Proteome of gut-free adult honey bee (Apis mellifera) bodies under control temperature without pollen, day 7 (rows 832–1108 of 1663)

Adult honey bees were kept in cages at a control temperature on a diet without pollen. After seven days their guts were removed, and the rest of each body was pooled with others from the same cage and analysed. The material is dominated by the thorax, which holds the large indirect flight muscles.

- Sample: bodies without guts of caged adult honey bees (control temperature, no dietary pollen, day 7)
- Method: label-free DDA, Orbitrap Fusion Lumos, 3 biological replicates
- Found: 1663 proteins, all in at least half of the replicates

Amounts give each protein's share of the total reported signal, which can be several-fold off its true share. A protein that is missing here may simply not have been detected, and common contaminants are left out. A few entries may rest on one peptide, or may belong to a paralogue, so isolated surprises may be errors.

832. 414038, sn-1-specific diacylglycerol lipase ABHD11: 36 ppm
833. 411140, aldehyde dehydrogenase (NAD(+)): 35 ppm
834. 413697, Triokinase/FMN cyclase: 35 ppm
835. 413266, Obg-like ATPase 1: 35 ppm
836. 409668, Proteasome inhibitor PI31 subunit: 35 ppm
837. 726243, Flotillin-2 isoform X1: 35 ppm
838. LOC409414, Kinectin isoform X1: 34 ppm
839. 552827, Small nuclear ribonucleoprotein G: 34 ppm
840. LOC552014, Probable methylthioribulose-1-phosphate dehydratase: 34 ppm
841. 408808, Prosaposin isoform X1: 34 ppm
842. 413164, Membrane-associated progesterone receptor component 1: 34 ppm
843. LOC551261, Calcium-transporting ATPase: 34 ppm
844. 408672, Programmed cell death protein 6: 34 ppm
845. LOC725169, Succinate--CoA ligase: 34 ppm
846. LOC100576544, Arginine-hydroxylase NDUFAF5, mitochondrial: 34 ppm
847. 408397, 26S proteasome non-ATPase regulatory subunit 11: 34 ppm
848. 410040, Serine/arginine-rich splicing factor 1B: 34 ppm
849. 408904, Sterol carrier protein 2: 33 ppm
850. Tret1, Facilitated trehalose transporter Tret1 isoform X1: 33 ppm
851. 551167, ABC-type xenobiotic transporter: 33 ppm
852. 552676, Large ribosomal subunit protein uL3m: 33 ppm
853. LOC100576799, Nicotinamide/nicotinic acid mononucleotide adenylyltransferase 3: 33 ppm
854. 724128, Actin-related protein 2/3 complex subunit 5: 33 ppm
855. LOC552206, RNA helicase: 33 ppm
856. 551479, 40S ribosomal protein S21: 33 ppm
857. LOC408400, CKLF-like MARVEL transmembrane domain-containing protein 8: 33 ppm
858. LOC100577992, Iron-sulfur cluster co-chaperone protein HscB, mitochondrial: 32 ppm
859. LOC726060, Basigin: 32 ppm
860. 552319, 26S proteasome non-ATPase regulatory subunit 6: 32 ppm
861. LOC411849, sulfite oxidase: 32 ppm
862. 551041, Probable glycerol kinase: 32 ppm
863. 102654271, Transcriptional regulator ATRX homolog: 32 ppm
864. 408432, Glutamate decarboxylase isoform X1: 32 ppm
865. LOC727534, ADP-ribose pyrophosphatase, mitochondrial isoform X1: 32 ppm
866. LOC550824, Nucleosome assembly protein 1-like 1 isoform X1: 32 ppm
867. LOC724548, Integrin alpha-PS2 isoform X1: 31 ppm
868. LOC410021, Protein Skeletor, isoforms B/C isoform X1: 31 ppm
869. 100579024, D-aminoacyl-tRNA deacylase: 31 ppm
870. LOC551762, Adenosylhomocysteinase: 31 ppm
871. LOC725576, Protein GPR107 isoform X1: 31 ppm
872. 409736, Probable methylmalonate-semialdehyde/malonate-semialdehyde dehydrogenase [acylating], mitochondrial: 31 ppm
873. 410583, Ornithine aminotransferase: 31 ppm
874. 552191, Endoplasmic reticulum resident protein 44 isoform X1: 31 ppm
875. LOC411326, Probable WRKY transcription factor protein 1 isoform X1: 31 ppm
876. LOC411809, Enolase-phosphatase E1: 31 ppm
877. 409086, Caprin homolog: 30 ppm
878. 726085, Probable prefoldin subunit 2: 30 ppm
879. 409709, Glucosylceramidase: 30 ppm
880. LOC551258, Serine/threonine protein phosphatase 2A regulatory subunit: 30 ppm
881. 413011, serine--tRNA ligase: 30 ppm
882. 551128, 26S proteasome regulatory subunit 4: 30 ppm
883. LOC102654345, Uncharacterized protein C6orf203 homolog: 30 ppm
884. 408859, Pyrroline-5-carboxylate reductase: 30 ppm
885. LOC551446, RNA-binding protein lark isoform X1: 30 ppm
886. 411595, Clathrin light chain: 30 ppm
887. 409473, NADH dehydrogenase [ubiquinone] 1 alpha subcomplex subunit 8: 30 ppm
888. 409410, Plasminogen activator inhibitor 1 RNA-binding protein isoform X1: 30 ppm
889. 551448, ribose-phosphate diphosphokinase: 29 ppm
890. 724629, Small ribosomal subunit protein eS28: 29 ppm
891. LOC551817, Peptidyl-prolyl cis-trans isomerase: 29 ppm
892. 410289, Paraplegin: 29 ppm
893. LOC725832, Beta-1,3-glucan-binding protein 1: 29 ppm
894. 412741, Manganese-transporting ATPase 13A1: 29 ppm
895. LOC100577833, Histone H1.2: 29 ppm
896. 552559, Small nuclear ribonucleoprotein Sm D1: 29 ppm
897. 409789, Uncharacterized peptidase C1-like protein F26E4.3 isoform X1: 29 ppm
898. 551667, Glyoxylate reductase/hydroxypyruvate reductase: 29 ppm
899. 406099, 60S ribosomal protein L32: 29 ppm, found in 2 of 3
900. LOC552000, Enoyl-CoA delta isomerase 1, mitochondrial: 29 ppm
901. 724126, Uncharacterized protein LOC724126: 29 ppm, found in 2 of 3
902. LOC100576414, Fatty acyl-CoA reductase: 29 ppm
903. 409264, ATPase ASNA1 homolog: 29 ppm
904. LOC410482, Adenylosuccinate lyase: 29 ppm
905. LOC100577498, Trichohyalin isoform X1: 29 ppm
906. 409804, Serine/threonine-protein phosphatase: 28 ppm
907. 725679, Sex-lethal homolog isoform X1: 28 ppm
908. 102655452, Protein bcn92: 28 ppm
909. 551546, BAG family molecular chaperone regulator 2: 28 ppm
910. 550671, CLIP domain-containing serine protease: 28 ppm
911. LOC724874, Facilitated trehalose transporter Tret1 isoform X1: 28 ppm
912. 410837, Microsomal glutathione S-transferase 1: 28 ppm
913. 551586, Programmed cell death protein 5: 28 ppm
914. 408851, Cysteine proteinase CG12163 isoform X1: 28 ppm
915. 409348, Lethal(2) giant larvae protein homolog 1 isoform X4: 28 ppm
916. 409097, peptide-methionine (S)-S-oxide reductase: 28 ppm
917. 409198, 26S proteasome regulatory subunit 6A-B: 28 ppm
918. LOC725623, Heparanase isoform X1: 27 ppm
919. 552675, Myoneurin isoform X2: 27 ppm
920. 725352, U6 snRNA-associated Sm-like protein LSm7: 27 ppm
921. LOC414039, Small nuclear ribonucleoprotein Sm D2: 27 ppm
922. 551964, UDP-N-acetylglucosamine diphosphorylase: 27 ppm
923. 411472, dynamin GTPase: 27 ppm
924. 725363, isopentenyl-diphosphate Delta-isomerase: 27 ppm
925. LOC107964507, Acyl-coenzyme A thioesterase 13: 27 ppm
926. LOC408557, Thioredoxin domain-containing protein 5 homolog: 27 ppm
927. 726833, TOM1-like protein 2 isoform X1: 27 ppm
928. LOC552493, (3R)-3-hydroxyacyl-CoA dehydrogenase: 27 ppm
929. LOC409329, mannose-1-phosphate guanylyltransferase: 27 ppm
930. LOC413170, Kinesin-like protein Klp98A isoform X1: 27 ppm
931. LOC100577365, Homeobox protein engrailed-like: 26 ppm
932. LOC408304, Nuclear migration protein nudC: 26 ppm
933. 410616, Xaa-Pro aminopeptidase ApepP isoform X1: 26 ppm
934. LOC409814, Beta-glucuronidase: 26 ppm
935. LOC408976, Glycogen synthase kinase-3 beta isoform X2: 26 ppm
936. 551184, Eukaryotic translation initiation factor 3 subunit C: 26 ppm
937. 552343, Electron transfer flavoprotein-ubiquinone oxidoreductase: 26 ppm
938. Obp3, OBP3: 26 ppm
939. A0A7M7GAY2, Selenide, water dikinase: 25 ppm
940. 408675, Large ribosomal subunit protein uL24m: 25 ppm
941. 551257, Microtubule-associated protein Jupiter: 25 ppm
942. LOC411423, ADP-ribosylhydrolase ARH3: 25 ppm, found in 2 of 3
943. LOC410923, Dynamin: 25 ppm
944. LOC100577607, Dehydrogenase/reductase SDR family member 4: 25 ppm
945. 412445, Flavin reductase (NADPH) isoform X1: 25 ppm
946. 552511, GTP:AMP phosphotransferase, mitochondrial: 25 ppm
947. LOC724704, Cytoplasmic polyadenylation element-binding protein 2: 25 ppm
948. 551533, pyridoxal 5'-phosphate synthase: 25 ppm
949. 412304, Dehydrogenase/reductase SDR family member 4: 25 ppm
950. LOC551401, 10-formyltetrahydrofolate dehydrogenase: 25 ppm
951. 100578624, Delta(3,5)-Delta(2,4)-dienoyl-CoA isomerase, mitochondrial: 24 ppm
952. 552213, Activated RNA polymerase II transcriptional coactivator p15: 24 ppm
953. 726088, Protein phosphatase PP2A regulatory subunit A: 24 ppm
954. 726196, Ubiquitin-fold modifier 1: 24 ppm
955. 409002, Cuticular protein precursor: 24 ppm, found in 2 of 3
956. LOC551343, 26S proteasome regulatory subunit 7: 24 ppm
957. 726126, Phenoloxidase-activating factor 2: 24 ppm
958. 408361, Alpha-tocopherol transfer protein isoform X1: 24 ppm
959. 410030, Protein SEC13 homolog: 24 ppm
960. LOC409554, Intersectin-1 isoform X1: 24 ppm
961. 409387, Ubiquitin carboxyl-terminal hydrolase: 23 ppm
962. 409158, C-terminal-binding protein isoform X3: 23 ppm
963. LOC550935, Splicing factor 3B subunit 3: 23 ppm
964. 551718, Ubiquitin-like protein 4A: 23 ppm
965. 408413, 26S proteasome non-ATPase regulatory subunit 7: 23 ppm
966. LOC727271, Fatty-acid amide hydrolase 2-A isoform X1: 23 ppm
967. LOC409091, Neurotrimin: 23 ppm
968. Gfat2, glutamine--fructose-6-phosphate transaminase (isomerizing): 23 ppm
969. 726747, Cytochrome b-c1 complex subunit 8: 23 ppm, found in 2 of 3
970. 685996, protein-synthesizing GTPase: 23 ppm
971. 408578, Armadillo repeat-containing protein 6 homolog: 22 ppm
972. LOC409699, 26S proteasome non-ATPase regulatory subunit 1-like: 22 ppm
973. 412541, Long-chain-fatty-acid--CoA ligase: 22 ppm
974. 411305, Tryptophan--tRNA ligase, mitochondrial: 22 ppm, found in 2 of 3
975. LOC409950, Fibrillin-1: 22 ppm
976. LOC100578660, Eukaryotic translation initiation factor 2 subunit 2: 22 ppm
977. 102653862, NADH dehydrogenase [ubiquinone] 1 alpha subcomplex subunit 13: 22 ppm
978. 725217, Uncharacterized protein PFB0145c isoform X1: 22 ppm, found in 2 of 3
979. 725866, Large ribosomal subunit protein bL9m: 22 ppm
980. 550710, Serine/threonine-protein phosphatase: 22 ppm
981. LOC408407, Translation machinery-associated protein 7 homolog: 22 ppm
982. bap-1, Bee antiviral protein-1: 22 ppm
983. 409406, NTF2-related export protein: 22 ppm
984. LOC409361, aralkylamine N-acetyltransferase: 22 ppm
985. 409435, Phosphatidylinositol-binding clathrin assembly protein unc-11 isoform X1: 21 ppm
986. 408694, Plastin-2 isoform X1: 21 ppm
987. 410100, Eukaryotic translation initiation factor 3 subunit B: 21 ppm
988. LOC411570, Tubulin polymerization-promoting protein homolog: 21 ppm
989. 552073, Arylsulfatase B: 21 ppm
990. LOC724634, Golgin subfamily B member 1 isoform X1: 21 ppm
991. LOC113218605, Glutamic acid-rich protein-like isoform X1: 21 ppm
992. LOC550857, Protein enhancer of sevenless 2B: 21 ppm
993. 552183, Phosphatidylinositol transfer protein alpha isoform: 21 ppm
994. 726268, Uncharacterized protein LOC726268: 20 ppm
995. LOC551028, Probable cytochrome P450 6a14: 20 ppm
996. LOC412323, Stomatin-like protein 2, mitochondrial: 20 ppm
997. LOC413912, Constitutive coactivator of PPAR-gamma-like protein 1: 20 ppm
998. LOC725310, Synaptobrevin-1: 20 ppm
999. LOC409324, Uncharacterized protein LOC409324: 20 ppm
1000. 100576795, Uncharacterized protein YJR142W: 20 ppm
1001. 411351, Elongation factor G, mitochondrial: 20 ppm
1002. LOC412948, Delta-1-pyrroline-5-carboxylate synthase: 20 ppm
1003. LOC552755, GDP-L-fucose synthase: 20 ppm
1004. LOC409068, Annexin: 20 ppm
1005. 552016, Mitochondrial 2-oxoglutarate/malate carrier protein: 20 ppm
1006. 725415, BTB/POZ domain-containing protein KCTD16: 20 ppm
1007. 552560, Protein phosphatase 1 regulatory subunit 14C: 20 ppm
1008. 727309, Glutaredoxin-2, mitochondrial: 19 ppm
1009. 725712, Uncharacterized protein LOC725712: 19 ppm
1010. LOC551434, Selenium-binding protein 1-like: 19 ppm
1011. 552519, Clustered mitochondria protein homolog: 19 ppm
1012. LOC551686, Apoptosis inhibitor 5: 19 ppm
1013. 552758, Retinol dehydrogenase 12: 19 ppm, found in 2 of 3
1014. 102656215, NADH dehydrogenase [ubiquinone] 1 alpha subcomplex assembly factor 3: 19 ppm
1015. 551839, Acireductone dioxygenase: 19 ppm
1016. 414004, Eukaryotic translation initiation factor 3 subunit A: 19 ppm
1017. 409500, Mitochondrial import receptor subunit TOM22 homolog: 19 ppm
1018. LOC408663, Ferritin: 19 ppm
1019. 410072, 26S proteasome non-ATPase regulatory subunit 14: 19 ppm
1020. Mrjp8, Major royal jelly protein 8: 19 ppm
1021. LOC725838, LOW QUALITY PROTEIN: uncharacterized protein LOC725838: 19 ppm
1022. LOC550749, C-1-tetrahydrofolate synthase, cytoplasmic: 19 ppm
1023. 552155, U6 snRNA-associated Sm-like protein LSm8: 19 ppm
1024. 726779, 39S ribosomal protein L33, mitochondrial isoform X2: 19 ppm
1025. LOC100577014, Uncharacterized protein LOC100577014: 18 ppm
1026. A0A7M6UUV6, Venom dipeptidyl peptidase 4: 18 ppm
1027. LOC552066, FAD-dependent oxidoreductase domain-containing protein 1: 18 ppm, found in 2 of 3
1028. 409716, Apidermin 3 precursor: 18 ppm
1029. 727249, Calcium/calmodulin-dependent protein kinase type 1: 18 ppm
1030. LOC726077, ATP-dependent RNA helicase DHX30: 18 ppm
1031. LOC100576902, Uncharacterized protein LOC100576902: 18 ppm, found in 2 of 3
1032. LOC410447, Importin subunit beta-1 isoform X1: 18 ppm
1033. LOC724279, Cdc42 homolog: 18 ppm
1034. 409148, ATPase protein 9: 18 ppm
1035. LOC100577856, Probable hydroxyacid-oxoacid transhydrogenase, mitochondrial: 18 ppm
1036. LOC408792, Moesin/ezrin/radixin homolog 1: 18 ppm
1037. LOC408686, Sequestosome-1: 17 ppm
1038. 408983, Protein transport protein SEC23: 17 ppm
1039. 107965473, Uncharacterized protein LOC107965473: 17 ppm
1040. 551255, Mitochondrial fission 1 protein: 17 ppm
1041. 726995, Endocuticle structural glycoprotein ABD-4 isoform X1: 17 ppm
1042. 725325, Glucose-6-phosphate 1-dehydrogenase: 17 ppm
1043. 408788, UDP-glucuronosyltransferase 1-3: 17 ppm
1044. LOC410806, histidine--tRNA ligase: 17 ppm
1045. 551323, Uncharacterized protein LOC551323 isoform X1: 17 ppm
1046. LOC411255, Thioredoxin domain-containing protein: 17 ppm
1047. LOC408598, MAGUK p55 subfamily member 7 isoform X1: 17 ppm
1048. CPR28, Cuticular protein 28 precursor: 17 ppm, found in 2 of 3
1049. 408572, Transgelin: 17 ppm
1050. 726056, Large ribosomal subunit protein eL21: 17 ppm, found in 2 of 3
1051. 726495, Protein D2: 17 ppm
1052. LOC102653655, Mucin-19: 17 ppm
1053. 410039, cysteine desulfurase: 17 ppm
1054. 410580, Synaptic functional regulator FMR1 isoform X2: 17 ppm
1055. 413852, Nitrilase and fragile histidine triad fusion protein NitFhit isoform X1: 17 ppm
1056. LOC551737, Synapsin: 16 ppm
1057. 725240, Mitochondrial import inner membrane translocase subunit: 16 ppm
1058. 552027, Heterogeneous nuclear ribonucleoprotein A1, A2/B1 homolog isoform X1: 16 ppm
1059. LOC408901, Actin-related protein 2/3 complex subunit: 16 ppm
1060. Snf, U1 small nuclear ribonucleoprotein A: 16 ppm
1061. 551550, Probable 26S proteasome non-ATPase regulatory subunit 3: 16 ppm
1062. LOC726883, TEP1-F: 16 ppm
1063. LOC100578132, Glutamate--cysteine ligase: 16 ppm
1064. LOC102653894, Uncharacterized protein LOC102653894: 16 ppm
1065. 727472, Peptidoglycan-recognition protein: 16 ppm
1066. 725142, U6 snRNA-associated Sm-like protein LSm2: 16 ppm
1067. 411678, non-specific serine/threonine protein kinase: 16 ppm
1068. LOC102656465, Guanine nucleotide-binding protein G(O) subunit alpha: 16 ppm
1069. 724467, Iron-sulfur cluster assembly 2 homolog, mitochondrial: 16 ppm
1070. LOC408465, Vesicle-associated membrane protein 2 isoform X1: 16 ppm
1071. 725854, Large ribosomal subunit protein mL37: 16 ppm
1072. 724556, Cuticular protein 17 precursor: 16 ppm
1073. LOC411371, Microtubule-associated protein RP/EB family member 1 isoform X1: 16 ppm
1074. 409250, Beta-ureidopropionase: 15 ppm
1075. 550798, Protein ERGIC-53: 15 ppm
1076. Apd-3, Apidermin 3 precursor: 15 ppm
1077. 413601, Adenine phosphoribosyltransferase: 15 ppm
1078. LOC727234, Cytidine deaminase: 15 ppm
1079. LOC552175, Mitochondrial-processing peptidase subunit alpha: 15 ppm
1080. LOC413958, Apoptosis-inducing factor 3 isoform X1: 15 ppm
1081. LOC102655440, Uncharacterized protein LOC102655440: 15 ppm, found in 2 of 3
1082. LOC409695, Uncharacterized protein LOC409695 isoform X1: 15 ppm
1083. LOC727354, Vacuolar protein sorting-associated protein VTA1 homolog: 15 ppm
1084. 552234, Surfeit locus protein 4 homolog: 15 ppm
1085. 409394, NEDD8-activating enzyme E1 catalytic subunit: 15 ppm
1086. 410497, Guanine nucleotide-binding protein G(I)/G(S)/G(T) subunit beta-1: 15 ppm
1087. LOC725136, Aspartate--tRNA ligase, mitochondrial: 15 ppm
1088. 412192, 2-oxoglutarate and iron-dependent oxygenase JMJD4: 15 ppm
1089. 413435, Mannose-1-phosphate guanyltransferase alpha-A: 15 ppm
1090. LOC409734, Nuclear pore glycoprotein p62 isoform X1: 15 ppm
1091. 551149, Myosin-2 essential light chain isoform X1: 15 ppm
1092. 550914, DNA ligase 1: 15 ppm
1093. LOC409665, Uncharacterized protein LOC409665 isoform X1: 15 ppm
1094. 551852, E2 ubiquitin-conjugating enzyme: 15 ppm
1095. LOC724954, Rhodanese domain-containing protein CG4456 isoform X1: 15 ppm
1096. 410380, Neprilysin-2 isoform X1: 15 ppm
1097. 677664, OBP15: 15 ppm
1098. LOC411769, Kinesin-like protein: 14 ppm
1099. LOC724816, Carboxypeptidase D isoform X1: 14 ppm
1100. LOC726483, isoleucine--tRNA ligase: 14 ppm
1101. 550926, Phosphomannomutase: 14 ppm
1102. LOC409269, Large ribosomal subunit protein mL43: 14 ppm
1103. 725961, Protein MIX23: 14 ppm
1104. LOC411114, Synaptosomal-associated protein: 14 ppm
1105. 409767, Casein kinase II subunit alpha: 14 ppm
1106. LOC727199, NADH dehydrogenase [ubiquinone] 1 alpha subcomplex subunit 12: 14 ppm
1107. LOC102656570, Glucose dehydrogenase: 14 ppm
1108. 408796, Vacuolar protein sorting-associated protein 35: 14 ppm